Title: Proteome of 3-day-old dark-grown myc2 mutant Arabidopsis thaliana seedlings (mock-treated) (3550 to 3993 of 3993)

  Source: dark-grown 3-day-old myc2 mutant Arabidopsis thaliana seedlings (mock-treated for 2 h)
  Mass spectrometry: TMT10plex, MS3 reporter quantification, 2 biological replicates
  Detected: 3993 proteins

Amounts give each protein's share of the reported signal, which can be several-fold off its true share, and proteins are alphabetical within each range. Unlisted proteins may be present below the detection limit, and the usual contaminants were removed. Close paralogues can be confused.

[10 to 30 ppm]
id	protein
ABCB1	ABC transporter B family member 1
ABCB20	ABC transporter B family member 20
ABCC4	ABC transporter C family member 4
ABCC5/ABCC3	ABC transporter C family member 5
ABCG15	ABC transporter G family member 15
ABCG32	ABC transporter G family member 32
ABCI8/ABCI9	Iron-sulfur cluster assembly SufBD family protein ABCI8, chloroplastic
ADF1	Actin-depolymerizing factor 1
ADPG2	Polygalacturonase ADPG2
AGD14	Probable ADP-ribosylation factor GTPase-activating protein AGD14
AHA3	ATPase 3, plasma membrane-type
AHASS1	Acetolactate synthase small subunit 1, chloroplastic
AHL	3',5'-bisphosphate nucleotidase AHL
AHL22	AT-hook motif nuclear-localized protein 22
AIP2	E3 ubiquitin-protein ligase AIP2
AL6	PHD finger protein ALFIN-LIKE 6
ALA2	Phospholipid-transporting ATPase 2
ALY4	THO complex subunit 4D
AN	C-terminal binding protein AN
APG3	Peptide chain release factor APG3, chloroplastic
APUM5	Pumilio homolog 5
ARD4	Acireductone dioxygenase 4
ARF3	ADP-ribosylation factor 3
ARL8B	ADP-ribosylation factor-like protein 8b
ARP2	Large ribosomal subunit protein uL3y
At1g05150	Uncharacterized TPR repeat-containing protein At1g05150
At1g08370	mRNA-decapping enzyme-like protein
At1g09800	Pseudouridine synthase family protein
AT1G11360	Adenine nucleotide alpha hydrolases-like superfamily protein
At1g16870	mitochondrial 28S ribosomal protein S29-related
AT1G17210.1	IAP-like protein 1
At1g20370	Pseudouridine synthase family protein
At1g22280	Probable protein phosphatase 2C 9
At1g22800	Putative methyltransferase At1g22800, mitochondrial
At1g24050	RNA-processing, Lsm domain
AT1G24300	GYF domain-containing protein
AT1G25420	Regulator of Vps4 activity in the MVB pathway protein
At1g26750	unknown protein
At1g33170/At4g10440	Probable methyltransferase PMT18
At1g33810	unknown protein
At1g43690	ubiquitin interaction motif-containing protein
AT1G48110	evolutionarily conserved C-terminal region 7
AT1G50120.1	FUNCTIONS IN: molecular_function unknown
At1g50920	Nucleolar GTP-binding protein 1
At1g53345	unknown protein
At1g58270	TRAF-like family protein
AT1G61100	disease resistance protein (TIR class), putative
At1g72100	late embryogenesis abundant domain-containing protein / LEA domain-containing protein
At1g77840	Probable eukaryotic translation initiation factor 5-2
AT1G78650.1	DNA-directed DNA polymerases
AT1G80620.1	S15/NS1, RNA-binding protein
At1g80930	MIF4G domain-containing protein / MA3 domain-containing protein
At2g01190	Octicosapeptide/Phox/Bem1p family protein
At2g02160	Zinc finger CCCH domain-containing protein 17
AT2G03140	alpha/beta-Hydrolases superfamily protein
AT2G14835	RING/U-box superfamily protein
At2g18110	Elongation factor 1-delta 2
At2g21530	SMAD/FHA domain-containing protein
At2g26110	Protein of unknown function (DUF761)
AT2G26740.1	soluble epoxide hydrolase
At2g30530	unknown protein
At2g30710	Ypt/Rab-GAP domain of gyp1p superfamily protein
AT2G32170	S-adenosyl-L-methionine-dependent methyltransferases superfamily protein
At2g34357	ARM repeat superfamily protein
At2g35820	ureidoglycolate hydrolases
AT2G37970.1	SOUL heme-binding family protein
At2g39420	alpha/beta-Hydrolases superfamily protein
AT2G40070	FUNCTIONS IN: molecular_function unknown
AT2G40800	unknown protein
At2g43240	CMP-sialic acid transporter 2
At2g44050	6,7-dimethyl-8-ribityllumazine synthase, chloroplastic
At2g44510	Protein BCCIP homolog
At2g45070	Protein transport protein Sec61 subunit beta
AT2G45510.1	cytochrome P450, family 704, subfamily A, polypeptide 2
At2g46900	AT2G46900 protein
AT3G01130	unknown protein
AT3G01810	FUNCTIONS IN: molecular_function unknown
At3g02420	unknown protein
AT3G02900	unknown protein
At3g06035	Uncharacterized GPI-anchored protein At3g06035
At3g06610	DNA-binding enhancer protein-related
At3g08680	Probable inactive receptor kinase At3g08680
AT3G14172	FUNCTIONS IN: molecular_function unknown
At3g16190	Probable inactive nicotinamidase At3g16190
At3g18230	Octicosapeptide/Phox/Bem1p family protein
At3g19950	E3 ubiquitin-protein ligase RING1-like
AT3G23530	Cyclopropane-fatty-acyl-phospholipid synthase
AT3G25840	Protein kinase superfamily protein
At3g26410	methyltransferases
AT3G48060	BAH domain
At3g48380	Probable Ufm1-specific protease
At3g48460	GDSL esterase/lipase At3g48460
At3g49470	Nascent polypeptide-associated complex subunit alpha-like protein 2
At3g50370	unknown protein
At3g51890	Clathrin light chain 3
AT3G52230.1	unknown protein
At3g53180	glutamate-ammonia ligases
At3g53970	Probable proteasome inhibitor
At3g55020	Ypt/Rab-GAP domain of gyp1p superfamily protein
AT3G63160.1	FUNCTIONS IN: molecular_function unknown
AT3G63260	Protein kinase superfamily protein
AT4G00930.1	COP1-interacting protein 4.1
At4g01870	tolB protein-related
AT4G04320	malonyl-CoA decarboxylase family protein
AT4G08230	glycine-rich protein
At4g08350	Putative transcription elongation factor SPT5 homolog 1
AT4G09150	T-complex protein 11
AT4G14000.1	Putative methyltransferase family protein
At4g15420	Ubiquitin fusion degradation UFD1 family protein
At4g15545	Uncharacterized protein At4g15545
AT4G22010.1	SKU5 similar 4
At4g24160	1-acylglycerol-3-phosphate O-acyltransferase
AT4G24370.1	unknown protein
AT4G25070	unknown protein
At4g26130	unknown protein
AT4G30060	Core-2/I-branching beta-1,6-N-acetylglucosaminyltransferase family protein
AT4G30330	Small nuclear ribonucleoprotein family protein
At4g30600	signal recognition particle receptor alpha subunit family protein
At4g33400	Vacuolar import/degradation, Vid27-related protein
At4g35560	Transducin/WD40 repeat-like superfamily protein
At4g36750	Probable NAD(P)H dehydrogenase (quinone) FQR1-like 2
AT4G37190	LOCATED IN: cytosol, plasma membrane
AT4G38810.1	Calcium-binding EF-hand family protein
At5g04060	Probable methyltransferase PMT7
At5g04520	Protein of unknown function DUF455
AT5G06220	LETM1-like protein
At5g06830	CDK5RAP3 protein homolog
At5g08180	H/ACA ribonucleoprotein complex subunit 2-like protein
AT5G09390	CD2-binding protein-related
At5g10460	Haloacid dehalogenase-like hydrolase (HAD) superfamily protein
At5g12940	Leucine-rich repeat (LRR) family protein
At5g13850	Nascent polypeptide-associated complex subunit alpha-like protein 3
AT5G16660.2	unknown protein
At5g18400	Anamorsin homolog
At5g19110	Eukaryotic aspartyl protease family protein
AT5G19290.1	alpha/beta-Hydrolases superfamily protein
At5g20200	nucleoporin-related
AT5G23200.1	unknown protein
At5g23390	Plant protein of unknown function (DUF639)
At5g24460	unknown protein
AT5G26280	TRAF-like family protein
At5g27990	Pre-rRNA-processing protein TSR2, conserved region
At5g28040	Probable transcription factor At5g28040
At5g39020	Probable receptor-like protein kinase At5g39020
AT5G42000.2	ORMDL family protein
AT5G43310.4	COP1-interacting protein-related
AT5G43400.1	Uncharacterised conserved protein UCP015417, vWA
At5g45670	GDSL esterase/lipase At5g45670
At5g46230	Protein of unknown function, DUF538
AT5G47020.1	unknown protein
AT5G48370	Thioesterase/thiol ester dehydrase-isomerase superfamily protein
AT5G55125	Ribosomal protein L31
At5g56100	glycine-rich protein / oleosin
At5g58100	unknown protein
At5g58510	unknown protein
AT5G59613.2	unknown protein
At5g59960	unknown protein
At5g61820	FUNCTIONS IN: molecular_function unknown
AT5G62350.1	Plant invertase/pectin methylesterase inhibitor superfamily protein
At5g62930	GDSL esterase/lipase At5g62930
At5g64430	Octicosapeptide/Phox/Bem1p family protein
At5g64500/At2g22730	Probable sphingolipid transporter spinster homolog 2
At5g64680	Mediator-associated protein 2
At5g65910	BSD domain-containing protein
At5g65950	FUNCTIONS IN: molecular_function unknown
At5g67220	FMN-linked oxidoreductases superfamily protein
ATG7	Ubiquitin-like modifier-activating enzyme atg7
ATJ13	Chaperone protein dnaJ 13
atpE	ATP synthase epsilon chain, chloroplastic
AUG5	AUGMIN subunit 5
AUL1	Auxilin-like protein 1
BETAC-AD	Beta-adaptin-like protein C
BGLU22	Beta-glucosidase 22
BGLU42	Beta-glucosidase 42
BIM2	Transcription factor BIM2
C50	Chaperone protein dnaJ 50
CALS1/CALS2	Callose synthase 1
CALS12	Callose synthase 12
CARK1	Receptor-like cytoplasmic kinase 1
CAT8	Cationic amino acid transporter 8, vacuolar
CBSCBSPB3	CBS domain-containing protein CBSCBSPB3
CBSX6	CBS domain-containing protein CBSX6
CCaP2	Cytosolic calcium-binding protein 2
CDKF-1	Cyclin-dependent kinase F-1
CID3	Polyadenylate-binding protein-interacting protein 3
CK1	Probable choline kinase 1
CKL8	Casein kinase 1-like protein 8
CLPB3	Chaperone protein ClpB3, chloroplastic
CLPT1	ATP-dependent Clp protease ATP-binding subunit CLPT1, chloroplastic
CM2	Chorismate mutase 2
COI1	Coronatine-insensitive protein 1
COX6A	Cytochrome c oxidase subunit 6a, mitochondrial
CP2	2-oxoglutarate and iron-dependent oxygenase domain-containing protein CP2
CPK28	Calcium-dependent protein kinase 28
CRWN3	Protein CROWDED NUCLEI 3
CSN2	COP9 signalosome complex subunit 2
CURT1B	Protein CURVATURE THYLAKOID 1B, chloroplastic
CYCT1-5	Cyclin-T1-5
CYP21-3	Peptidyl-prolyl cis-trans isomerase CYP21-3, mitochondrial
CYP63	Peptidyl-prolyl cis-trans isomerase CYP63
D2HGDH	D-2-hydroxyglutarate dehydrogenase, mitochondrial
DCP5-L	Decapping 5-like protein
DDL	FHA domain-containing protein DDL
DGK3	Diacylglycerol kinase 3
DIR6	Dirigent protein 6
DTX19/DTX18	Protein DETOXIFICATION 19
DWA2	WD repeat-containing protein DWA2
DXO1	NAD-capped RNA hydrolase DXO1
ELF5A-3	Eukaryotic translation initiation factor 5A-3
ELP2	Elongator complex protein 2
FAB1C	Putative 1-phosphatidylinositol-3-phosphate 5-kinase FAB1C
FATA2	Oleoyl-acyl carrier protein thioesterase 2, chloroplastic
FLU	Protein FLUORESCENT IN BLUE LIGHT, chloroplastic
FPP6	Filament-like plant protein 6
FTSH10	ATP-dependent zinc metalloprotease FTSH 10, mitochondrial
GAT1	Thioredoxin M3, chloroplastic
GBF1	G-box-binding factor 1
GCS1	Mannosyl-oligosaccharide glucosidase GCS1
GDPD5	Glycerophosphodiester phosphodiesterase GDPD5
GDPDL4	Glycerophosphodiester phosphodiesterase GDPDL4
GHR1	LRR receptor-like serine/threonine-protein kinase GHR1
GLX2-4	Probable hydroxyacylglutathione hydrolase 2, chloroplastic
GOS12	Golgi SNAP receptor complex member 1-2
GSTU22	Glutathione S-transferase U22
HGO	Homogentisate 1,2-dioxygenase
HISN3	1-(5-phosphoribosyl)-5-[(5-phosphoribosylamino)methylideneamino] imidazole-4-carboxamide isomerase HISN3, chloroplastic
HMGB2	High mobility group B protein 2
HOP3	Hsp70-Hsp90 organizing protein 3
HY5	Transcription factor HY5
ICR2	Interactor of constitutive active ROPs 2, chloroplastic
IDN2	Protein INVOLVED IN DE NOVO 2
IF3-2	Translation initiation factor IF3-2, chloroplastic
IMPA9	Importin subunit alpha-9
INVB	Probable alkaline/neutral invertase B
IQD28	Protein IQ-DOMAIN 28
ISS1	Aromatic aminotransferase ISS1
IWS1	Protein IWS1 homolog 1
JJJ1	DNAJ protein JJJ1 homolog
KCS12	3-ketoacyl-CoA synthase 12
KIN14J	Kinesin-like protein KIN-14J
KIN5D	Kinesin-like protein KIN-5D
KTI12	Protein KTI12 homolog
KTI5	Kunitz trypsin inhibitor 5
LCMT1	Leucine carboxyl methyltransferase 1 homolog
LSM3B	Sm-like protein LSM3B
MCM5	DNA replication licensing factor MCM5
MLP43	MLP-like protein 43
MSL6	Mechanosensitive ion channel protein 6
MSSP2	Monosaccharide-sensing protein 2
MTA	N(6)-adenosine-methyltransferase MT-A70-like
MYOB1	Myosin-binding protein 1
NAD7	NADH dehydrogenase [ubiquinone] iron-sulfur protein 2
NAT3	Nucleobase-ascorbate transporter 3
NEK5	Serine/threonine-protein kinase Nek5
NPGR2	Protein NPGR2
NRPB3/NRPD3B	DNA-directed RNA polymerases II, IV and V subunit 3
NUDT11	Nudix hydrolase 11
OFUT1	O-fucosyltransferase 1
OFUT23	O-fucosyltransferase 23
OFUT36	O-fucosyltransferase 36
OPT4	Oligopeptide transporter 4
OSCA1.8	Hyperosmolality-gated Ca2+ permeable channel 1.8
PAGR	Protein PECTIC ARABINOGALACTAN SYNTHESIS-RELATED
PAH1	Phosphatidate phosphatase PAH1
PAH2	Phosphatidate phosphatase PAH2
PAT07	Probable protein S-acyltransferase 7
PATL5	Patellin-5
PBC1/PBC2	Proteasome subunit beta type-3-A
PDIL5-1	Protein disulfide-isomerase 5-1
PER17	Peroxidase 17
PER39	Peroxidase 39
PEX5	Peroxisome biogenesis protein 5
PFK6	ATP-dependent 6-phosphofructokinase 6
PGDH3	D-3-phosphoglycerate dehydrogenase 3, chloroplastic
PHS1	Alpha-glucan phosphorylase 1
PIP1-3/PIP1.4	Aquaporin PIP1-3
PKP3	Plastidial pyruvate kinase 3, chloroplastic
PLAT1	PLAT domain-containing protein 1
PLIM2B	LIM domain-containing protein PLIM2b
PME2	Pectinesterase 2
PUP18	Probable purine permease 18
PUX3/PUX4	Plant UBX domain-containing protein 3
PVA41	Vesicle-associated protein 4-1
PWP2	Periodic tryptophan protein 2
PXN	Peroxisomal nicotinamide adenine dinucleotide carrier
QKY	Protein QUIRKY
QPT	Nicotinate-nucleotide pyrophosphorylase [carboxylating], chloroplastic
QQT2	GPN-loop GTPase QQT2
RABA1A	Ras-related protein RABA1a
RABG3A	Ras-related protein RABG3a
RABG3D	Ras-related protein RABG3d
RAF20	RAF-like serine/threonine-protein kinase 20
RANBP1C	Ran-binding protein 1 homolog c
RD21C	Probable cysteine protease RD21C
RECQL5	ATP-dependent DNA helicase Q-like 5
RH26	DEAD-box ATP-dependent RNA helicase 26
RH30	DEAD-box ATP-dependent RNA helicase 30
RH5	DEAD-box ATP-dependent RNA helicase 5
RHF2A	E3 ubiquitin-protein ligase RHF2A
RIBF2/RIBF1	FAD synthetase 2, chloroplastic
RIN4	RPM1-interacting protein 4
ROPGAP7	Rho GTPase-activating protein 7
SAB	Protein SABRE
SEC23B	Protein transport protein SEC23 B
SEC23E	Protein transport protein SEC23 E
SPK1	Guanine nucleotide exchange factor SPIKE 1
SPPL3	Signal peptide peptidase-like 3
SQS1	Squalene synthase 1
STKL1	Transcription factor STKL1
SUC1	Sucrose transport protein SUC1
SYD	Chromatin structure-remodeling complex protein SYD
THAL	Protein THALLO
TIC32	Short-chain dehydrogenase TIC 32, chloroplastic
TIM10	Mitochondrial import inner membrane translocase subunit TIM10
TIP41L	TIP41-like protein
TL17	Thylakoid lumenal 17.4 kDa protein, chloroplastic
TMN6	Transmembrane 9 superfamily member 6
TOL2	TOM1-like protein 2
TOL5	TOM1-like protein 5
TOM2A	Tobamovirus multiplication protein 2A
TPS7	Probable alpha,alpha-trehalose-phosphate synthase [UDP-forming] 7
TTL3	Inactive TPR repeat-containing thioredoxin TTL3
TUBA1	Tubulin alpha-1 chain
TUBB7	Tubulin beta-7 chain
UBP26	Ubiquitin carboxyl-terminal hydrolase 26
UBP3/UBP4	Ubiquitin carboxyl-terminal hydrolase 3
UBP8	Ubiquitin carboxyl-terminal hydrolase 8
UGT73B3	UDP-glycosyltransferase 73B3
UPF3	Regulator of nonsense transcripts UPF3
UREG	Urease accessory protein G
UVR8	Ultraviolet-B receptor UVR8
VIL2	VIN3-like protein 2
VIP4	Protein LEO1 homolog
VIP6	Protein CTR9 homolog
VPS39	Vacuolar sorting protein 39
VPS41	Vacuolar protein sorting-associated protein 41 homolog
VPS45	Vacuolar protein sorting-associated protein 45 homolog
VPS9A	Vacuolar protein sorting-associated protein 9A
WDL3	Protein WVD2-like 3
WPP2	WPP domain-containing protein 2
XEG113	Arabinosyltransferase XEG113
XRCC1	DNA-repair protein XRCC1
XTH25	Probable xyloglucan endotransglucosylase/hydrolase protein 25

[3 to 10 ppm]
gene_or_accession	description
ABCB25/ABCB24	ABC transporter B family member 25, mitochondrial
At1g06070	Basic-leucine zipper (bZIP) transcription factor family protein
At1g07970	Cytochrome B561, amino-terminal protein
At1g07985	Expressed protein
At1g13190	RNA-binding (RRM/RBD/RNP motifs) family protein
AT1G15280	CASC3/Barentsz eIF4AIII binding
At1g19430	Probable methyltransferase PMT28
At1g20670	DNA-binding bromodomain-containing protein
At1g29025	Calcium-binding EF-hand family protein
At1g59710	Protein of unknown function (DUF569)
AT1G72410	COP1-interacting protein-related
At2g10950	BSD domain-containing protein
At2g15010	Probable thionin-2.3
At2g27060	Leucine-rich repeat protein kinase family protein
At2g40980	Protein kinase superfamily protein
At2g41900	Zinc finger CCCH domain-containing protein 30
At3g03570	Protein of unknown function (DUF3550/UPF0682)
AT3G03790	ankyrin repeat family protein / regulator of chromosome condensation (RCC1) family protein
AT3G06670.1	binding
AT3G09000.1	proline-rich family protein
AT3G24180	Beta-glucosidase, GBA2 type family protein
At3g27700	Zinc finger CCCH domain-containing protein 41
At3g47070	LOCATED IN: thylakoid, chloroplast thylakoid membrane, chloroplast, chloroplast envelope
At3g51250	Senescence/dehydration-associated protein At3g51250
AT3G58640	Mitogen activated protein kinase kinase kinase-related
At4g01897	unknown protein
At4g10110	RNA-binding (RRM/RBD/RNP motifs) family protein
At4g10730	Protein kinase superfamily protein
AT4G15160	Bifunctional inhibitor/lipid-transfer protein/seed storage 2S albumin superfamily protein
AT4G23050	PAS domain-containing protein tyrosine kinase family protein
At4g23540	ARM repeat superfamily protein
At4g24100	Protein kinase superfamily protein
At4g26620	Sucrase/ferredoxin-like family protein
AT4G29440	Regulator of Vps4 activity in the MVB pathway protein
AT4G35240	Protein of unknown function (DUF630 and DUF632)
AT4G36980.2	FUNCTIONS IN: molecular_function unknown
AT5G01400.1	HEAT repeat-containing protein
At5g03430	phosphoadenosine phosphosulfate (PAPS) reductase family protein
At5g10060	ENTH/VHS family protein
At5g14240	Thioredoxin superfamily protein
At5g15880	unknown protein
At5g16210	HEAT repeat-containing protein
At5g20190	Tetratricopeptide repeat (TPR)-like superfamily protein
At5g24840	tRNA (guanine-N(7)-)-methyltransferase
At5g25270	Ubiquitin-like superfamily protein
AT5G35690.1	
At5g49100	unknown protein
AT5G57000	unknown protein
AT5G65180	ENTH/VHS family protein
BOLA4	Protein BOLA4, chloroplastic/mitochondrial
BSK1	Serine/threonine-protein kinase BSK1
CCC1	Cation-chloride cotransporter 1
CID7	Polyadenylate-binding protein-interacting protein 7
CML27	Probable calcium-binding protein CML27
COV1	Protein CONTINUOUS VASCULAR RING 1
CUV	Pre-mRNA-splicing factor ATP-dependent RNA helicase DEAH7
CYC1-1	Cytochrome c1 1, heme protein, mitochondrial
DCAF1	DDB1- and CUL4-associated factor homolog 1
DIR13	Dirigent protein 13
GC2	Golgin candidate 2
GUX3	Putative UDP-glucuronate:xylan alpha-glucuronosyltransferase 3
IOS1	LRR receptor-like serine/threonine-protein kinase IOS1
JMJ14	Lysine-specific demethylase JMJ14
LSM8	Sm-like protein LSM8
MES6	Putative methylesterase 6
MIEL1	E3 ubiquitin-protein ligase MIEL1
MKP1	Protein-tyrosine-phosphatase MKP1
MLO2	MLO-like protein 2
MRF2	MA3 DOMAIN-CONTAINING TRANSLATION REGULATORY FACTOR 2
NET4B	Protein NETWORKED 4B
ORP1D	Oxysterol-binding protein-related protein 1D
P85	Senescence/dehydration-associated protein At4g35985, chloroplastic
PDF1.1	Defensin-like protein 13
PER16	Peroxidase 16
PERK13	Proline-rich receptor-like protein kinase PERK13
PI4KA1	Phosphatidylinositol 4-kinase alpha 1
PPC6-1	Probable protein phosphatase 2C 33
PRA1B6	PRA1 family protein B6
RH42	DEAD-box ATP-dependent RNA helicase 42
RSZ21	Serine/arginine-rich splicing factor RSZ21
RTNLB10	Reticulon-like protein B10
SP1L3	Protein SPIRAL1-like 3
TGA6/TGA5/TGA2	Transcription factor TGA6
TOPP6	Serine/threonine-protein phosphatase PP1 isozyme 6
TPS5	Alpha,alpha-trehalose-phosphate synthase [UDP-forming] 5
VIP2	Protein PAF1 homolog
ZDP	Polynucleotide 3'-phosphatase ZDP

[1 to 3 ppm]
id	protein_name
AHP2	Histidine-containing phosphotransfer protein 2
AL4	PHD finger protein ALFIN-LIKE 4
At2g32040	Folate-biopterin transporter 1, chloroplastic
At5g12120	Ubiquitin-associated/translation elongation factor EF1B protein
AT5G20160	Ribosomal protein L7Ae/L30e/S12e/Gadd45 family protein
BHLH13	Transcription factor bHLH13
DGK5	Diacylglycerol kinase 5
PPA3	Soluble inorganic pyrophosphatase 3
PRP40A	Pre-mRNA-processing protein 40A
XCT	Protein XAP5 CIRCADIAN TIMEKEEPER

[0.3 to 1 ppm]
gene	protein
PYL1	Abscisic acid receptor PYL1

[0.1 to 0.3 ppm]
gene_or_accession	description
AT4G26860	Predicted pyridoxal phosphate-dependent enzyme, YBL036C type
EML1	Protein EMSY-LIKE 1
OTU6	OVARIAN TUMOR DOMAIN-containing deubiquitinating enzyme 6